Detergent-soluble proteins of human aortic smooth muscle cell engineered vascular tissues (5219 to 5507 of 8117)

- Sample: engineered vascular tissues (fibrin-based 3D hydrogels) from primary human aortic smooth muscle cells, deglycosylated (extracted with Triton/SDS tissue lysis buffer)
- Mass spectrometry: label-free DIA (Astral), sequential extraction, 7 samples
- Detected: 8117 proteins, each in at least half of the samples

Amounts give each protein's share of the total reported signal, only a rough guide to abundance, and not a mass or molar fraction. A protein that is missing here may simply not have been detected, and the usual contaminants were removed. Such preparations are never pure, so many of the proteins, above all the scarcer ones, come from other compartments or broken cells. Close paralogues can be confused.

MAD1L1 [Q9Y6D9]: 8.3 ppm, usual location: nucleus and chromosome; PRKAB2 [O43741]: 8.3 ppm; INTS5 [Q6P9B9]: 8.3 ppm, usual location: nucleus and cytoplasm; DLG3 [Q92796]: 8.3 ppm; TAF7 [Q15545]: 8.3 ppm, usual location: nucleus; NDUFAF1 [Q9Y375]: 8.3 ppm, usual location: mitochondrion; SLC25A32 [Q9H2D1]: 8.3 ppm, usual location: mitochondrion; AKT3 [Q9Y243]: 8.3 ppm, usual location: nucleus and cytoplasm; NTAN1 [Q96AB6]: 8.3 ppm, usual location: cytoplasm; BCL7B [Q9BQE9]: 8.3 ppm; TRPT1 [Q86TN4]: 8.3 ppm.
MID1 [O15344]: 8.3 ppm, usual location: cytoplasm and cytoskeleton; SV2A [Q7L0J3]: 8.3 ppm, usual location: presynapse and cytoplasmic vesicle; XAB2 [Q9HCS7]: 8.3 ppm, usual location: nucleus; ARNT [P27540]: 8.3 ppm, usual location: nucleus; JCHAIN [P01591]: 8.3 ppm, usual location: secreted; CLIC2 [O15247]: 8.3 ppm, usual location: cytoplasm and membrane; MIGA1 [Q8NAN2]: 8.2 ppm, usual location: mitochondrion; SYVN1 [Q86TM6]: 8.2 ppm, usual location: endoplasmic reticulum; RBMS2 [Q15434]: 8.2 ppm, usual location: nucleus; DCAF13 [Q9NV06]: 8.2 ppm, usual location: nucleus and nucleolus; PBRM1 [Q86U86]: 8.2 ppm, usual location: nucleus.
MSL1 [Q68DK7]: 8.2 ppm, usual location: nucleus and nucleoplasm; KHDRBS3 [O75525]: 8.2 ppm, usual location: nucleus; PLEKHA1 [Q9HB21]: 8.2 ppm, usual location: cytoplasm and cell membrane; LDAF1 [Q96B96]: 8.2 ppm, usual location: endoplasmic reticulum and lipid droplet; PDSS2 [Q86YH6]: 8.2 ppm, usual location: mitochondrion; RBM33 [Q96EV2]: 8.2 ppm, usual location: nucleus and cytoplasm; ADAMTS12 [P58397]: 8.2 ppm, usual location: secreted and extracellular space; ABHD17A [Q96GS6]: 8.2 ppm, usual location: cell membrane and endosome membrane; TERF2 [Q15554]: 8.2 ppm, usual location: nucleus and chromosome; BST2 [Q10589]: 8.2 ppm, usual location: Golgi and cell membrane; ABCA9 [Q8IUA7]: 8.2 ppm, usual location: membrane.
SLC29A3 [Q9BZD2]: 8.2 ppm, usual location: lysosome and late endosome membrane; ACAD10 [Q6JQN1]: 8.2 ppm; TDP2 [O95551]: 8.2 ppm, usual location: nucleus and pml body; MAP3K4 [Q9Y6R4]: 8.2 ppm, usual location: cytoplasm and perinuclear region; CRLF3 [Q8IUI8]: 8.2 ppm, usual location: cytoplasm; TMOD1 [P28289]: 8.2 ppm, usual location: cytoplasm and cytoskeleton; INTS6 [Q9UL03]: 8.1 ppm, usual location: nucleus and chromosome; VARS2 [Q5ST30]: 8.1 ppm, usual location: mitochondrion; TBC1D20 [Q96BZ9]: 8.1 ppm, usual location: membrane; SUPT20H [Q8NEM7]: 8.1 ppm, usual location: nucleus; PIK3CA [P32871]: 8.1 ppm.
BRAP [Q7Z569]: 8.1 ppm, usual location: cytoplasm; PLEKHF2 [Q9H8W4]: 8.1 ppm, usual location: early endosome membrane and endoplasmic reticulum; C19orf12 [Q9NSK7]: 8.1 ppm, usual location: mitochondrion and endoplasmic reticulum; C9orf78 [Q9NZ63]: 8.1 ppm, usual location: nucleus and chromosome; UNK [Q9C0B0]: 8.1 ppm, usual location: cytoplasm; CYB561 [P49447]: 8.1 ppm, usual location: cytoplasmic vesicle and secretory vesicle; MRM3 [Q9HC36]: 8.1 ppm, usual location: mitochondrion; ZFYVE21 [Q9BQ24]: 8.1 ppm, usual location: cell junction and focal adhesion; TAPBPL [Q9BX59]: 8.1 ppm, usual location: cell membrane and endoplasmic reticulum; STRADA [Q7RTN6]: 8.1 ppm, usual location: nucleus and cytoplasm; Mgu [P10746]: 8.1 ppm, usual location: cytoplasm and cytosol.
ELOF1 [A4IFR3]: 8.1 ppm, usual location: nucleus and chromosome; FZD2 [Q14332]: 8.1 ppm, usual location: membrane and cell membrane; ARID1B [Q8NFD5]: 8.1 ppm, usual location: nucleus; RPS6KA4 [O75676]: 8.1 ppm, usual location: nucleus; INIP [Q9NRY2]: 8 ppm, usual location: nucleus; NAPEPLD [Q6IQ20]: 8 ppm, usual location: Golgi and early endosome membrane; GNL3L [Q9NVN8]: 8 ppm, usual location: nucleus and nucleolus; KRT8 [P05787]: 8 ppm, usual location: cytoplasm and nucleus; XPO4 [Q9C0E2]: 8 ppm, usual location: cytoplasm and nucleus; GATAD2B [Q8WXI9]: 8 ppm, usual location: nucleus and chromosome; OTULIN [Q96BN8]: 8 ppm, usual location: cytoplasm.
AP1AR [Q63HQ0]: 8 ppm, usual location: Golgi and late endosome; TATDN3 [Q17R31]: 8 ppm, usual location: nucleus; IRAK1 [P51617]: 8 ppm, usual location: cytoplasm and nucleus; SERINC3 [Q13530]: 8 ppm, usual location: cell membrane and Golgi; MCUR1 [Q96AQ8]: 8 ppm, usual location: mitochondrion; FPGS [Q05932]: 8 ppm, usual location: mitochondrion and cytoplasm; PTPMT1 [Q8WUK0]: 8 ppm, usual location: mitochondrion; FOSB [P53539]: 8 ppm, usual location: nucleus; MED4 [Q9NPJ6]: 8 ppm, usual location: nucleus; DPY19L3 [Q6ZPD9]: 8 ppm, usual location: endoplasmic reticulum; INPP5A [Q14642]: 8 ppm, usual location: cell membrane and cell projection.
GRAMD2B [Q96HH9]: 8 ppm; POLR2H [F2Z4H3]: 7.9 ppm, usual location: nucleus and nucleolus; SLC35E1 [Q96K37]: 7.9 ppm, usual location: membrane; ISY1 [Q9ULR0]: 7.9 ppm, usual location: nucleus; BTAF1 [O14981]: 7.9 ppm, usual location: nucleus; SOS1 [Q07889]: 7.9 ppm; CBL [P22681]: 7.9 ppm, usual location: cytoplasm and cell membrane; SYT11 [Q9BT88]: 7.9 ppm, usual location: cytoplasmic vesicle membrane and perikaryon; SNX30 [Q5VWJ9]: 7.9 ppm, usual location: early endosome membrane; NT5C3A [Q9H0P0]: 7.9 ppm, usual location: cytoplasm and endoplasmic reticulum; DDHD2 [O94830]: 7.9 ppm, usual location: cytoplasm and cytosol.
NOC4L [Q9BVI4]: 7.9 ppm, usual location: nucleus and nucleolus; COQ8B [Q96D53]: 7.9 ppm, usual location: mitochondrion and cytoplasm; SCAP [Q12770]: 7.9 ppm, usual location: endoplasmic reticulum and Golgi; YY1 [P25490]: 7.9 ppm, usual location: nucleus; BCL7A [Q4VC05]: 7.9 ppm; BNC2 [Q6ZN30]: 7.9 ppm, usual location: nucleus; CYP27A1 [Q02318]: 7.9 ppm, usual location: mitochondrion; NPR2 [P20594]: 7.9 ppm, usual location: cell membrane; ATM [Q13315]: 7.9 ppm, usual location: nucleus and cytoplasmic vesicle; PRMT3 [O60678]: 7.9 ppm, usual location: cytoplasm and cytosol; SAMD4A [Q9UPU9]: 7.9 ppm, usual location: cytoplasm and cell projection.
ANKRD13D [Q6ZTN6]: 7.9 ppm, usual location: cell membrane and late endosome; GPSM1 [Q86YR5]: 7.9 ppm, usual location: cytoplasm and cytosol; IP6K1 [Q92551]: 7.9 ppm, usual location: cytoplasm and nucleus; MFSD6 [Q6ZSS7]: 7.9 ppm, usual location: membrane; WWTR1 [Q9GZV5]: 7.8 ppm, usual location: nucleus and cytoplasm; CPT1C [Q8TCG5]: 7.8 ppm, usual location: cell projection and dendrite; FIBP [O43427]: 7.8 ppm, usual location: nucleus and endomembrane system; RPL7L1 [Q6DKI1]: 7.8 ppm; SFXN4 [Q6P4A7]: 7.8 ppm, usual location: mitochondrion; MAEA [Q7L5Y9]: 7.8 ppm, usual location: cytoplasm and nucleus; WDR7 [Q9Y4E6]: 7.8 ppm.
ARL4C [P56559]: 7.8 ppm, usual location: cell projection and filopodium; SMARCD2 [Q92925]: 7.8 ppm, usual location: nucleus; ATG2A [Q2TAZ0]: 7.8 ppm, usual location: preautophagosomal structure membrane and lipid droplet; WDR33 [Q9C0J8]: 7.8 ppm, usual location: nucleus; PPP4C [A6H772]: 7.8 ppm, usual location: cytoplasm and nucleus; ANKRD50 [Q9ULJ7]: 7.7 ppm, usual location: endosome; SULT1E1 [P49888]: 7.7 ppm, usual location: cytoplasm and cytosol; SGPP1 [Q9BX95]: 7.7 ppm, usual location: endoplasmic reticulum and cell membrane; TRAPPC8 [Q9Y2L5]: 7.7 ppm, usual location: Golgi; DPF2 [Q92785]: 7.7 ppm, usual location: nucleus and cytoplasm; NHS [Q6T4R5]: 7.7 ppm, usual location: apical cell membrane and cell projection.
TPST2 [O60704]: 7.7 ppm, usual location: Golgi; ALKBH4 [Q9NXW9]: 7.7 ppm, usual location: cytoplasm and nucleus; FTSJ1 [Q9UET6]: 7.7 ppm, usual location: cytoplasm and nucleus; MSMO1 [Q15800]: 7.7 ppm, usual location: endoplasmic reticulum; ABCC3 [O15438]: 7.7 ppm, usual location: basolateral cell membrane and basal cell membrane; PDK3 [Q15120]: 7.7 ppm, usual location: mitochondrion; AATF [Q9NY61]: 7.7 ppm, usual location: nucleus and nucleolus; RGN [Q15493]: 7.7 ppm, usual location: cytoplasm; CNNM3 [Q8NE01]: 7.7 ppm, usual location: cell membrane; ZFAND6 [Q6FIF0]: 7.7 ppm, usual location: cytoplasm; CYLD [Q9NQC7]: 7.7 ppm, usual location: cytoplasm and perinuclear region.
MLKL [Q8NB16]: 7.7 ppm, usual location: cytoplasm and cell membrane; FAM118B [Q9BPY3]: 7.7 ppm, usual location: nucleus and cajal body; MED18 [Q9BUE0]: 7.7 ppm, usual location: nucleus; EIF4EBP2 [Q13542]: 7.7 ppm, usual location: cytoplasm and nucleus; PISD [Q9UG56]: 7.7 ppm, usual location: mitochondrion and cytoplasm; TBC1D7 [Q9P0N9]: 7.7 ppm, usual location: lysosome and cytoplasmic vesicle; RBMXL1 [Q96E39]: 7.7 ppm, usual location: nucleus; YAF2 [Q8IY57]: 7.7 ppm, usual location: nucleus; TSEN34 [Q9BSV6]: 7.7 ppm, usual location: nucleus and nucleolus; MRPS24 [Q96EL2]: 7.7 ppm, usual location: mitochondrion; PTBP2 [Q9UKA9]: 7.7 ppm, usual location: nucleus.
GTF2A1 [P52655]: 7.7 ppm, usual location: nucleus; NAALADL2 [Q58DX5]: 7.6 ppm, usual location: membrane; MTMR10 [Q9NXD2]: 7.6 ppm; PHIP [Q8WWQ0]: 7.6 ppm, usual location: nucleus; SPIRE1 [Q08AE8]: 7.6 ppm, usual location: cytoplasm and cytoskeleton; STRIP2 [Q9ULQ0]: 7.6 ppm, usual location: cytoplasm; CRYBG3 [Q68DQ2]: 7.6 ppm; TBL1XR1 [Q9BZK7]: 7.6 ppm, usual location: nucleus; SNCG [O76070]: 7.6 ppm, usual location: cytoplasm and perinuclear region; GTF2H1 [P32780]: 7.6 ppm, usual location: nucleus; SNX25 [Q9H3E2]: 7.6 ppm, usual location: endosome membrane.
AMPD3 [Q01432]: 7.6 ppm; LRCH2 [Q5VUJ6]: 7.6 ppm; C7orf25 [Q9BPX7]: 7.6 ppm; MICALL1 [Q8N3F8]: 7.6 ppm, usual location: recycling endosome membrane and late endosome membrane; ILRUN [Q9H6K1]: 7.6 ppm, usual location: cytoplasm and nucleus; RNF7 [Q9UBF6]: 7.6 ppm, usual location: cytoplasm and nucleus; ACTMAP [Q5BKX5]: 7.6 ppm, usual location: cytoplasm; LONP2 [Q86WA8]: 7.6 ppm, usual location: peroxisome; C1QTNF6 [Q9BXI9]: 7.6 ppm, usual location: secreted; CHRAC1 [Q9NRG0]: 7.6 ppm, usual location: nucleus; NDRG4 [Q9ULP0]: 7.6 ppm, usual location: cytoplasm and cytosol.
GGA2 [Q9UJY4]: 7.5 ppm, usual location: Golgi and endosome membrane; DHPS [P49366]: 7.5 ppm; FLCN [Q8NFG4]: 7.5 ppm, usual location: lysosome and cytoplasm; NOVA1 [P51513]: 7.5 ppm, usual location: nucleus; GALNT6 [Q8NCL4]: 7.5 ppm, usual location: Golgi; SMARCAL1 [Q9NZC9]: 7.5 ppm, usual location: nucleus; DPH2 [Q9BQC3]: 7.5 ppm; GRAMD4 [Q6IC98]: 7.5 ppm, usual location: mitochondrion and endoplasmic reticulum; NF1 [P21359]: 7.5 ppm, usual location: nucleus and nucleolus; AGMAT [Q9BSE5]: 7.5 ppm, usual location: mitochondrion; TOMM6 [Q96B49]: 7.5 ppm, usual location: mitochondrion.
ITGA8 [P53708]: 7.5 ppm, usual location: membrane and cell membrane; CRIPT [Q3ZC66]: 7.5 ppm, usual location: cytoplasm and synapse; TRABD [Q9H4I3]: 7.5 ppm; UTP25 [Q68CQ4]: 7.5 ppm, usual location: nucleus and nucleolus; CBLL1 [Q75N03]: 7.5 ppm, usual location: nucleus and nucleoplasm; TRO [Q12816]: 7.5 ppm; DKK1 [O94907]: 7.5 ppm, usual location: secreted; MPHOSPH6 [Q99547]: 7.5 ppm, usual location: nucleus and nucleolus; RGS17 [Q9UGC6]: 7.5 ppm, usual location: membrane and synapse; LTN1 [O94822]: 7.4 ppm, usual location: cytoplasm and cytosol; GNPTAB [Q3T906]: 7.4 ppm, usual location: Golgi.
ATG14 [Q6ZNE5]: 7.4 ppm, usual location: cytoplasm and endoplasmic reticulum; BOD1L1 [Q8NFC6]: 7.4 ppm, usual location: chromosome; KYAT1 [Q16773]: 7.4 ppm, usual location: cytoplasm and cytosol; LRRC20 [Q8TCA0]: 7.4 ppm; S1PR3 [Q99500]: 7.4 ppm, usual location: cell membrane; TXNDC11 [Q6PKC3]: 7.4 ppm, usual location: endoplasmic reticulum; TRIM11 [Q96F44]: 7.4 ppm, usual location: cytoplasm and nucleus; SDAD1 [Q9NVU7]: 7.4 ppm, usual location: nucleus and nucleolus; TECPR2 [O15040]: 7.4 ppm; NFASC [O94856]: 7.4 ppm, usual location: cell membrane and cell junction; ACP6 [Q9NPH0]: 7.4 ppm, usual location: mitochondrion.
WDR35 [Q9P2L0]: 7.4 ppm, usual location: cytoplasm and cytoskeleton; BRD3 [Q15059]: 7.4 ppm, usual location: nucleus and chromosome; UQCC1 [Q9NVA1]: 7.4 ppm, usual location: mitochondrion and cytoplasmic vesicle; WDR6 [Q9NNW5]: 7.4 ppm, usual location: cytoplasm; NLE1 [Q9NVX2]: 7.4 ppm, usual location: nucleus and nucleolus; SAT2 [Q96F10]: 7.4 ppm, usual location: cytoplasm; AP1G2 [O75843]: 7.4 ppm, usual location: Golgi and cytoplasmic vesicle membrane; ALKBH7 [Q9BT30]: 7.4 ppm, usual location: mitochondrion; CRNKL1 [Q9BZJ0]: 7.4 ppm, usual location: nucleus; DVL3 [Q92997]: 7.4 ppm, usual location: cytoplasm; RPAP1 [Q9BWH6]: 7.3 ppm, usual location: nucleus.
POU2F2 [P09086]: 7.3 ppm, usual location: cytoplasm and nucleus; TTC19 [Q6DKK2]: 7.3 ppm, usual location: mitochondrion; USP35 [Q9P2H5]: 7.3 ppm, usual location: cytoplasm and mitochondrion; TNFRSF1A [P19438]: 7.3 ppm, usual location: cell membrane and Golgi; AFG2B [Q9BVQ7]: 7.3 ppm, usual location: cytoplasm and cytoskeleton; SUGP1 [Q8IWZ8]: 7.3 ppm, usual location: nucleus; BCAS3 [Q9H6U6]: 7.3 ppm, usual location: nucleus and cytoplasm; PDK2 [Q15119]: 7.3 ppm, usual location: mitochondrion; AKAP17A [Q02040]: 7.3 ppm, usual location: nucleus; NOL6 [Q9H6R4]: 7.3 ppm, usual location: nucleus and nucleolus; YRDC [Q86U90]: 7.3 ppm, usual location: cytoplasm and mitochondrion.
BTD [P43251]: 7.3 ppm, usual location: secreted and extracellular space; PCDHGB7 [Q9Y5F8]: 7.3 ppm, usual location: cell membrane; COA4 [Q9NYJ1]: 7.3 ppm, usual location: mitochondrion; SERPINF1 [P36955]: 7.3 ppm, usual location: secreted and melanosome; CACUL1 [Q86Y37]: 7.3 ppm; SLC39A7 [Q92504]: 7.3 ppm, usual location: endoplasmic reticulum and Golgi; MT-ND4 [P03905]: 7.3 ppm, usual location: mitochondrion; TMEM245 [Q9H330]: 7.3 ppm, usual location: membrane; STIMATE [Q86TL2]: 7.3 ppm, usual location: endoplasmic reticulum; SNX14 [Q9Y5W7]: 7.3 ppm, usual location: lysosome and late endosome membrane; TMBIM6 [P55061]: 7.3 ppm, usual location: endoplasmic reticulum.
SDC4 [P31431]: 7.3 ppm, usual location: membrane and secreted; TCF12 [Q99081]: 7.3 ppm, usual location: nucleus; RB1 [P06400]: 7.3 ppm, usual location: nucleus and cytoplasm; SLC39A11 [Q8N1S5]: 7.3 ppm, usual location: cell membrane and nucleus; C1QTNF1 [Q9BXJ1]: 7.3 ppm, usual location: secreted; SLC26A2 [P50443]: 7.3 ppm, usual location: cell membrane and apical cell membrane; HAPLN1 [P10915]: 7.3 ppm, usual location: secreted and extracellular space; NCK2 [O43639]: 7.3 ppm, usual location: cytoplasm and endoplasmic reticulum; SIRT6 [Q8N6T7]: 7.3 ppm, usual location: nucleus and chromosome; SLC41A3 [Q96GZ6]: 7.3 ppm, usual location: mitochondrion; SIPA1 [Q96FS4]: 7.3 ppm, usual location: nucleus and cytoplasm.
TIMM17A [Q99595]: 7.3 ppm, usual location: mitochondrion; NDST1 [P52848]: 7.2 ppm, usual location: Golgi; SLC4A2 [P04920]: 7.2 ppm, usual location: apical cell membrane and basolateral cell membrane; CNIH1 [O95406]: 7.2 ppm, usual location: endoplasmic reticulum and Golgi; LIX1L [Q8IVB5]: 7.2 ppm; PSME4 [Q14997]: 7.2 ppm, usual location: cytoplasm and cytosol; TMEM120A [Q9BXJ8]: 7.2 ppm, usual location: cell membrane and nucleus; MCUB [Q9NWR8]: 7.2 ppm, usual location: mitochondrion; RIOK2 [Q9BVS4]: 7.2 ppm, usual location: cytoplasm; DLG5 [Q8TDM6]: 7.2 ppm, usual location: cell junction and cell membrane; TTC9C [Q8N5M4]: 7.2 ppm.
TREX1 [Q9NSU2]: 7.2 ppm, usual location: nucleus and cytoplasm; CIC [Q96RK0]: 7.2 ppm, usual location: nucleus; VSNL1 [P62760]: 7.2 ppm; NCAPH [Q15003]: 7.2 ppm, usual location: nucleus and cytoplasm; RBIS [A8YXZ5]: 7.2 ppm, usual location: nucleus and nucleolus; WIPF2 [Q8TF74]: 7.2 ppm, usual location: cytoplasm and cytoskeleton; SPATA2L [Q8IUW3]: 7.2 ppm; NPTX1 [Q15818]: 7.2 ppm, usual location: secreted and cytoplasmic vesicle; ULK3 [Q6PHR2]: 7.2 ppm, usual location: cytoplasm; NTN4 [Q9HB63]: 7.2 ppm, usual location: secreted and extracellular space; GTF3C2 [Q8WUA4]: 7.2 ppm, usual location: nucleus.
RFK [Q969G6]: 7.2 ppm, usual location: cytoplasm; PLXNA2 [O75051]: 7.2 ppm, usual location: cell membrane; PPHLN1 [Q8NEY8]: 7.2 ppm, usual location: nucleus and cytoplasm; C1RL [Q9NZP8]: 7.2 ppm, usual location: secreted; NSUN5 [Q96P11]: 7.2 ppm, usual location: nucleus and nucleolus; EVI5 [O60447]: 7.2 ppm, usual location: nucleus and cytoplasm; FABP4 [P15090]: 7.1 ppm, usual location: cytoplasm and nucleus; SH3RF1 [Q7Z6J0]: 7.1 ppm, usual location: cytoplasm and perinuclear region; GTF2E2 [P29084]: 7.1 ppm, usual location: nucleus; MRPL54 [Q6P161]: 7.1 ppm, usual location: mitochondrion; ABCD4 [O14678]: 7.1 ppm, usual location: endoplasmic reticulum and lysosome.
FBXO3 [Q9UK99]: 7.1 ppm, usual location: nucleus; SEZ6L2 [Q6UXD5]: 7.1 ppm, usual location: cell membrane and endoplasmic reticulum; ITGB8 [P26012]: 7.1 ppm, usual location: cell membrane; PTDSS1 [P48651]: 7.1 ppm, usual location: endoplasmic reticulum; JMJD8 [Q96S16]: 7.1 ppm, usual location: endoplasmic reticulum and cytoplasm; PDZD8 [Q8NEN9]: 7.1 ppm, usual location: endoplasmic reticulum; MCOLN3 [Q8TDD5]: 7.1 ppm, usual location: cell membrane and early endosome membrane; NSMCE1 [Q8WV22]: 7.1 ppm, usual location: nucleus and chromosome; PKIA [P61925]: 7.1 ppm; DHRS11 [Q6UWP2]: 7.1 ppm, usual location: secreted; ATP11A [P98196]: 7.1 ppm, usual location: cell membrane and early endosome.
HDAC4 [P56524]: 7.1 ppm, usual location: nucleus and cytoplasm; TRAF6 [Q9Y4K3]: 7.1 ppm, usual location: cytoplasm and cell cortex; ARID1A [O14497]: 7.1 ppm, usual location: nucleus.